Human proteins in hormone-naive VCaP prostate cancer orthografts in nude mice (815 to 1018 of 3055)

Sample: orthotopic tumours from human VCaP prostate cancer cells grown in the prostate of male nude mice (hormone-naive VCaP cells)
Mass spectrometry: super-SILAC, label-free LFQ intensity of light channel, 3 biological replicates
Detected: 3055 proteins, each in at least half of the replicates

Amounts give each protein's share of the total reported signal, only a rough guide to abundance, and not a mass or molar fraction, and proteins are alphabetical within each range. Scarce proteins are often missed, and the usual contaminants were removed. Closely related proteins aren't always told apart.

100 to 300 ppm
Symbol	Protein
ABHD14B	Putative protein-lysine deacylase ABHD14B
ACAA2	3-ketoacyl-CoA thiolase, mitochondrial
ACADVL	Very long-chain specific acyl-CoA dehydrogenase, mitochondrial
ACBD3	Golgi resident protein GCP60
ACO2	Aconitate hydratase, mitochondrial
ACOT8	Acyl-coenzyme A thioesterase 8
AFG3L2	Mitochondrial inner membrane m-AAA protease component AFG3L2
AGRN	Agrin
AKAP8	A-kinase anchor protein 8
ALDH2	Aldehyde dehydrogenase, mitochondrial
ANXA3	Annexin A3
ARHGDIB	Rho GDP-dissociation inhibitor 2
ATIC	Bifunctional purine biosynthesis protein ATIC
ATP2A3	Sarcoplasmic/endoplasmic reticulum calcium ATPase 3
BLVRB	Flavin reductase (NADPH)
BPHL	Serine hydrolase BPHL
CAPNS1	Calpain small subunit 1
CAPZA1	F-actin-capping protein subunit alpha-1
CBR4	3-oxoacyl-[acyl-carrier-protein] reductase
CCDC51	Mitochondrial potassium channel
CD47	Leukocyte surface antigen CD47
CDC37	Hsp90 co-chaperone Cdc37
CDC42EP4	Cdc42 effector protein 4
CDKN2AIP	CDKN2A-interacting protein
CERS2	Ceramide synthase 2
CHCHD2/CHCHD2P9	Coiled-coil-helix-coiled-coil-helix domain-containing protein 2
CHCHD3	MICOS complex subunit MIC19
CHORDC1	Cysteine and histidine-rich domain-containing protein 1
COA3	Cytochrome c oxidase assembly factor 3 homolog, mitochondrial
COASY	Bifunctional coenzyme A synthase
COG5	Conserved oligomeric Golgi complex subunit 5
COX20	Cytochrome c oxidase assembly protein COX20, mitochondrial
COX7A2	Cytochrome c oxidase subunit 7A2, mitochondrial
CUL2	Cullin-2
CYB5B	Cytochrome b5 type B
DDX56	Probable ATP-dependent RNA helicase DDX56
DHRS4	Dehydrogenase/reductase SDR family member 4
DHX29	ATP-dependent RNA helicase DHX29
DIS3	Exosome complex exonuclease RRP44
DNAJA3	DnaJ homolog subfamily A member 3, mitochondrial
DNTTIP2	Deoxynucleotidyltransferase terminal-interacting protein 2
EEFSEC	Selenocysteine-specific elongation factor
EFL1	Elongation factor-like GTPase 1
EGFR	Epidermal growth factor receptor
EHMT1	Histone-lysine N-methyltransferase EHMT1
ELAC2	Zinc phosphodiesterase ELAC protein 2
EPS8L2	Epidermal growth factor receptor kinase substrate 8-like protein 2
ERLIN2	Erlin-2
FAM114A2	Protein FAM114A2
FDXR	NADPH:adrenodoxin oxidoreductase, mitochondrial
FKBP11	Peptidyl-prolyl cis-trans isomerase FKBP11
FLNA	Filamin-A
FOLH1/FOLH1B	Glutamate carboxypeptidase 2
FOXRED1	FAD-dependent oxidoreductase domain-containing protein 1
FUCA1	Tissue alpha-L-fucosidase
GCC2	GRIP and coiled-coil domain-containing protein 2
GFPT1	Glutamine--fructose-6-phosphate aminotransferase [isomerizing] 1
GGCT	Gamma-glutamylcyclotransferase
GHITM	Growth hormone-inducible transmembrane protein
GLRX3	Glutaredoxin-3
GNB2L1	
GNG12	Guanine nucleotide-binding protein G(I)/G(S)/G(O) subunit gamma-12
GPD2	Glycerol-3-phosphate dehydrogenase, mitochondrial
GSPT1	Eukaryotic peptide chain release factor GTP-binding subunit ERF3A
GTPBP4	GTP-binding protein 4
HEXA	Beta-hexosaminidase subunit alpha
HGH1	Protein HGH1 homolog
HMGN1	Non-histone chromosomal protein HMG-14
HNRNPAB	Heterogeneous nuclear ribonucleoprotein A/B
HNRNPLL	Heterogeneous nuclear ribonucleoprotein L-like
HNRNPUL1	Heterogeneous nuclear ribonucleoprotein U-like protein 1
HSPG2	Basement membrane-specific heparan sulfate proteoglycan core protein
IPO11	Importin-11
ISG15	Ubiquitin-like protein ISG15
ITGA6	Integrin alpha-6
KGD4	Alpha-ketoglutarate dehydrogenase component 4
KLK2	Kallikrein-2
LRSAM1	E3 ubiquitin-protein ligase LRSAM1
LXN	Latexin
MACROD1	ADP-ribose glycohydrolase MACROD1
MAPRE1	Microtubule-associated protein RP/EB family member 1
MMAB	Corrinoid adenosyltransferase MMAB
MME	Neprilysin
MRPL13	Large ribosomal subunit protein uL13m
MRPL27	Large ribosomal subunit protein bL27m
MRPL39	Large ribosomal subunit protein mL39
MRPL45	Large ribosomal subunit protein mL45
MRPS18B	Small ribosomal subunit protein mS40
MRPS23	Small ribosomal subunit protein mS23
MRPS25	Small ribosomal subunit protein mS25
MRPS27	Small ribosomal subunit protein mS27
MRPS30	Large ribosomal subunit protein mL65
MRPS31	Small ribosomal subunit protein mS31
MRPS5	Small ribosomal subunit protein uS5m
MRPS9	Small ribosomal subunit protein uS9m
MRTO4	mRNA turnover protein 4 homolog
MTARC1	Mitochondrial amidoxime-reducing component 1
NAGK	N-acetyl-D-glucosamine kinase
NAPA	Alpha-soluble NSF attachment protein
NDUFA2	NADH dehydrogenase [ubiquinone] 1 alpha subcomplex subunit 2
NIPSNAP3A	Protein NipSnap homolog 3A
NISCH	Nischarin
NNT	NAD(P) transhydrogenase, mitochondrial
NOC3L	Nucleolar complex protein 3 homolog
NOL11	Nucleolar protein 11
NOP14	Nucleolar protein 14
NPM3	Nucleoplasmin-3
NSF	Vesicle-fusing ATPase
NUDT5	ADP-sugar pyrophosphatase
NUDT9	ADP-ribose pyrophosphatase, mitochondrial
NUP160	Nuclear pore complex protein Nup160
NUP88	Nuclear pore complex protein Nup88
OSGEP	tRNA N6-adenosine threonylcarbamoyltransferase
PANK4	4'-phosphopantetheine phosphatase
PDHA1	Pyruvate dehydrogenase E1 component subunit alpha, somatic form, mitochondrial
PDK1	[Pyruvate dehydrogenase (acetyl-transferring)] kinase isozyme 1, mitochondrial
PELP1	Proline-, glutamic acid- and leucine-rich protein 1
PFKM	ATP-dependent 6-phosphofructokinase, muscle type
PKN2	Serine/threonine-protein kinase N2
PLOD1	Procollagen-lysine,2-oxoglutarate 5-dioxygenase 1
PLPBP	Pyridoxal phosphate homeostasis protein
PLRG1	Pleiotropic regulator 1
PNKP	Bifunctional polynucleotide phosphatase/kinase
PNPO	Pyridoxine-5'-phosphate oxidase
POGZ	Pogo transposable element with ZNF domain
POLB	DNA polymerase beta
POLR1G	DNA-directed RNA polymerase I subunit RPA34
PPCS	Phosphopantothenate--cysteine ligase
PPP6R3	Serine/threonine-protein phosphatase 6 regulatory subunit 3
PPT1	Palmitoyl-protein thioesterase 1
PRDX4	Peroxiredoxin-4
PRPF4	U4/U6 small nuclear ribonucleoprotein Prp4
PSIP1	PC4 and SFRS1-interacting protein
PSMA1	Proteasome subunit alpha type-1
PSMA7	Proteasome subunit alpha type-7
PSMB3	Proteasome subunit beta type-3
PSMD1	26S proteasome non-ATPase regulatory subunit 1
PSMD2	26S proteasome non-ATPase regulatory subunit 2
PSPH	Phosphoserine phosphatase
PTPN23	Tyrosine-protein phosphatase non-receptor type 23
PTPRF	Receptor-type tyrosine-protein phosphatase F
QARS1	Glutamine--tRNA ligase
RAB3GAP2	Rab3 GTPase-activating protein non-catalytic subunit
RAD23B	UV excision repair protein RAD23 homolog B
RBM10	RNA-binding protein 10
RELA	Transcription factor p65
RFC1	Replication factor C subunit 1
RFC3	Replication factor C subunit 3
RHPN2	Rhophilin-2
RIOX2	Ribosomal oxygenase 2
RMDN1	Regulator of microtubule dynamics protein 1
RPN2	Dolichyl-diphosphooligosaccharide--protein glycosyltransferase subunit 2
RUFY1	RUN and FYVE domain-containing protein 1
SCAMP1	Secretory carrier-associated membrane protein 1
SCARB1	Scavenger receptor class B member 1
SCGN	Secretagogin
SCRIB	Protein scribble homolog
SEC16A	Protein transport protein Sec16A
SELENOH	Selenoprotein H
SERBP1	SERPINE1 mRNA-binding protein 1
SET	Protein SET
SGSH	N-sulphoglucosamine sulphohydrolase
SKIC2	Superkiller complex protein 2
SLTM	SAFB-like transcription modulator
SMC2	Structural maintenance of chromosomes protein 2
SPTLC1	Serine palmitoyltransferase 1
SQOR	Sulfide:quinone oxidoreductase, mitochondrial
SRP9	Signal recognition particle 9 kDa protein
SRPRB	Signal recognition particle receptor subunit beta
SUPT5H	Transcription elongation factor SPT5
SUPV3L1	ATP-dependent RNA helicase SUPV3L1, mitochondrial
TASOR	Protein TASOR
TBL2	Transducin beta-like protein 2
TCEA3	Transcription elongation factor A protein 3
THOC1	THO complex subunit 1
THYN1	Thymocyte nuclear protein 1
TIPRL	TIP41-like protein
TM9SF4	Transmembrane 9 superfamily member 4
TMA16	Translation machinery-associated protein 16
TMEM43	Transmembrane protein 43
TMEM97	Sigma intracellular receptor 2
TOMM40	Mitochondrial import receptor subunit TOM40 homolog
TOMM7	Mitochondrial import receptor subunit TOM7 homolog
TOP2B	DNA topoisomerase 2-beta
TOR1A	Torsin-1A
TPP1	Tripeptidyl-peptidase 1
TRMT112	Multifunctional methyltransferase subunit TRM112-like protein
TXNDC17	Thioredoxin domain-containing protein 17
TXNDC5	Thioredoxin domain-containing protein 5
UBA5	Ubiquitin-like modifier-activating enzyme 5
UFSP2	Ufm1-specific protease 2
UQCRH	Cytochrome b-c1 complex subunit 6, mitochondrial
USP39	Ubiquitin carboxyl-terminal hydrolase 39
UTP18	U3 small nucleolar RNA-associated protein 18 homolog
UTP20	Small subunit processome component 20 homolog
VGLL4	Transcription cofactor vestigial-like protein 4
VPS51	Vacuolar protein sorting-associated protein 51 homolog
WARS2	Tryptophan--tRNA ligase, mitochondrial
WDR18	WD repeat-containing protein 18
WDR46	WD repeat-containing protein 46
WDR70	WD repeat-containing protein 70
WDR75	WD repeat-containing protein 75
YBX1	Y-box-binding protein 1
ZNF615	Zinc finger protein 615